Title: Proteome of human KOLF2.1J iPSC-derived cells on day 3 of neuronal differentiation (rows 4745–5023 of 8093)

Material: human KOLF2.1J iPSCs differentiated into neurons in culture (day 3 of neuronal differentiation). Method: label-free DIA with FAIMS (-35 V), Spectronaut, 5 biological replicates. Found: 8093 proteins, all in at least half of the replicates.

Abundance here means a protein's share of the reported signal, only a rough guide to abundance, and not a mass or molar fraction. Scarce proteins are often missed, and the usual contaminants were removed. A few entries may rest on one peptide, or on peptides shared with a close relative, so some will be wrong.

gene_name	abundance (ppm)	seen_in
PNPLA6	17	5/5
TWNK	17	5/5
RC3H1	17	5/5
ZNF268	17	5/5
NDUFB7	17	5/5
NT5DC3	17	5/5
RNPC3	17	5/5
HLTF	17	5/5
ECT2	17	5/5
DGAT1	17	5/5
MCUR1	17	5/5
CPNE2	17	5/5
DCAF5	17	5/5
ORMDL2/ORMDL1	17	5/5
MGMT	17	5/5
ZBED1	17	5/5
ADAM11	17	5/5
KDSR	17	5/5
PRKCD	17	5/5
PPM1D	17	5/5
WDR73	17	5/5
ADCY6	17	5/5
ARL2	17	5/5
CNOT11	17	5/5
MAGI1	17	5/5
NEK7	17	5/5
FUT8	17	5/5
LRRFIP2	17	5/5
MIER1	17	5/5
TMEM120A	17	5/5
TSR2	17	5/5
KCTD17	17	5/5
TONSL	17	5/5
SUGP1	17	5/5
FGFR1	17	5/5
SORCS2	17	5/5
STIL	17	5/5
KMT2D	17	5/5
UBE3C	17	5/5
CMPK1	17	5/5
STX2	17	5/5
CDYL	17	5/5
PDZRN3	17	5/5
SIRT5	17	5/5
ABCB6	17	5/5
PRKX	17	5/5
RRAGC/RRAGD	17	5/5
DCTD	17	5/5
LTBP4	17	5/5
RNF113A	17	5/5
RAPGEF1	17	5/5
CWC25	17	5/5
MRPS21	17	5/5
PASK	17	5/5
ASAP3	17	5/5
CLCC1	17	5/5
ITFG2	17	5/5
SORL1	17	5/5
KIF23	17	5/5
PNMA2	17	5/5
ATXN7L3	17	5/5
EMC10	17	5/5
SERGEF	17	5/5
ING5/ING4	17	5/5
PPFIA3	17	5/5
TTC1	17	5/5
RBM5	17	5/5
GMNN	17	5/5
PRUNE1	17	5/5
TBC1D20	17	5/5
RFX7	17	5/5
FAH	17	5/5
TMEM126B	17	5/5
PUS1	17	5/5
MVK	17	5/5
CLPP	17	5/5
MSANTD7	17	5/5
DIPK2A	17	5/5
OSBPL9	17	5/5
ZBTB18	17	5/5
POLR2I	17	5/5
MTMR12	17	5/5
MRPL57	17	5/5
HDAC4	17	5/5
SAAL1	17	5/5
SH2B1	17	5/5
RGS3	17	5/5
NOL7	17	5/5
WDR81	17	5/5
RYBP	17	5/5
PEX10	17	5/5
PACSIN3	17	5/5
GPX1	17	5/5
PLXND1	17	5/5
SLC35F6	17	5/5
LSAMP	17	5/5
RIN1	17	5/5
NTAN1	17	5/5
SCAMP5	17	5/5
DOP1B	17	5/5
USP3	17	5/5
FAM76B	17	5/5
EIF1AD	17	5/5
BCAS3	17	5/5
SOS1	17	5/5
ALAD	17	5/5
ZNF830	17	5/5
MEGF8	17	5/5
ISCU	17	5/5
ZBTB9	17	5/5
PHF2	17	5/5
STARD7	17	5/5
SMIM26	17	5/5
SDSL	17	5/5
CDC34	17	5/5
USP40	17	5/5
PTPN13	17	5/5
OSBPL2	17	5/5
FBLL1	17	5/5
ZMPSTE24	17	5/5
AVL9	17	5/5
KIF13B	16	5/5
PSMG3	16	5/5
PLXNA4	16	4/5
GNG2	16	5/5
SLC27A3	16	5/5
CACNA2D2	16	5/5
ZNF316	16	5/5
ABHD5	16	5/5
LGALS1	16	5/5
CYB5R4	16	5/5
SETMAR	16	5/5
PLEKHA8	16	5/5
ZFP36L1	16	5/5
ANKMY2	16	5/5
LYRM4	16	5/5
ARB2A	16	5/5
SLC11A2	16	5/5
SPON1	16	5/5
MYH4	16	5/5
USP42	16	5/5
HMGN1	16	5/5
NUDT10	16	5/5
RAB23	16	5/5
GSTK1	16	5/5
NPRL3	16	5/5
ENC1	16	5/5
ANAPC2	16	5/5
ZNF121	16	5/5
ERLEC1	16	5/5
MSANTD2	16	5/5
RABGAP1L	16	5/5
ATXN1L	16	5/5
NAPB	16	5/5
DDHD1	16	5/5
NECAB2	16	5/5
PAPSS2	16	5/5
MTERF3	16	5/5
TP53I3	16	5/5
SNF8	16	5/5
ELF2	16	5/5
EMSY	16	5/5
FNBP4	16	5/5
MIEF1	16	5/5
POLE	16	5/5
RNF214	16	5/5
MARS2	16	5/5
CCDC88C	16	5/5
GOPC	16	5/5
BRD8	16	5/5
CDKN1B	16	5/5
NCOA1	16	5/5
CEP44	16	5/5
MTFP1	16	5/5
PTOV1	16	5/5
MSTO1	16	5/5
PANK3	16	5/5
HSPBAP1	16	5/5
PIK3C2B	16	5/5
IFT56	16	5/5
SACM1L	16	5/5
POP4	16	5/5
TGFBRAP1	16	5/5
ZNF385A	16	5/5
IGDCC4	16	5/5
ACVR2A	16	5/5
MCAT	16	5/5
GPSM2	16	5/5
UBR2	16	5/5
KDM6A	16	5/5
NDOR1	16	5/5
P3H4	16	5/5
TCEAL2	16	5/5
GUSB	16	5/5
ZNF512B	16	5/5
ESCO2	16	5/5
SNAP47	16	5/5
FMN2	16	5/5
FAM120C	16	5/5
PEX11B	16	5/5
HTRA2	16	5/5
PPCS	16	5/5
MT-ATP8	16	5/5
ADNP2	16	5/5
PTRH1	16	5/5
BRSK1	16	5/5
CEP131	16	5/5
ZNF526	16	5/5
HOMER1	16	5/5
TIAM1	16	5/5
SAR1B	16	5/5
KLF16	16	5/5
TENT4B	16	5/5
HEATR6	16	5/5
DSN1	16	5/5
MYO10	16	5/5
WDR76	16	5/5
MRPS23	16	5/5
SPG21	16	5/5
UFC1	16	5/5
KIDINS220	16	5/5
NCAN	16	5/5
PAN2	16	5/5
SF3B4	16	5/5
ADARB1	16	5/5
SLC25A36	16	5/5
PTPN6	16	5/5
PUS3	16	5/5
CBARP	16	5/5
ZNF195	16	5/5
CEP41	16	5/5
SPATA33	16	5/5
CDC42BPA	16	5/5
TUT4	16	5/5
CACNA1H	16	5/5
H6PD	16	5/5
LZTFL1	16	5/5
DHX34	16	5/5
GLT8D1	16	5/5
ZKSCAN1	16	5/5
DIMT1	16	5/5
TAB2	15	5/5
KIF18B	15	5/5
SLC25A46	15	5/5
PMS1	15	5/5
SFT2D3	15	5/5
RSPRY1	15	5/5
ZFY/ZFX	15	5/5
OIP5	15	5/5
FN3KRP	15	5/5
FAAP100	15	5/5
SMYD3	15	5/5
SUPT20H	15	5/5
PLXNB1	15	5/5
KBTBD2	15	5/5
METTL18	15	5/5
PTP4A2	15	5/5
CDIPT	15	4/5
FZD1	15	5/5
TTL	15	5/5
TRIP11	15	5/5
EPC1	15	5/5
DNAJC21	15	5/5
FAM117B	15	5/5
KANSL2	15	5/5
GSTM3	15	5/5
FRMD4A	15	5/5
MAN2B1	15	5/5
DMXL1	15	5/5
TFG	15	5/5
TMED4	15	5/5
TMED8	15	5/5
TGOLN2	15	5/5
APOOL	15	5/5
MRPS24	15	5/5
UIMC1	15	5/5
DCAF11	15	5/5
FBN2	15	3/5
PPT2	15	5/5